Alpha-1,4 glucan phosphorylase (PYGL) in Canis lupus [A0A5F4CPL3]

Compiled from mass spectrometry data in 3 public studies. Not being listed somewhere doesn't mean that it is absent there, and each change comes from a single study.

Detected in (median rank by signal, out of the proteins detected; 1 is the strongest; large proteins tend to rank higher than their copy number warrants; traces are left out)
mammary tumor  rank 330 of 2000 (1 study)
endothelial colony-forming cells  rank 1100 of 7200 (1 study)

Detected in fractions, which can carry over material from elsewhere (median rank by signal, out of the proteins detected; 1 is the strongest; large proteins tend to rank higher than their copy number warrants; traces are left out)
proximal colon, mucus  rank 440 of 3200 (1 study)
distal colon, mucus  rank 480 of 3600 (1 study)
cecum, mucus  rank 500 of 2700 (1 study)
ileum, mucus  rank 780 of 3100 (1 study)
jejunum, mucus  rank 870 of 3500 (1 study)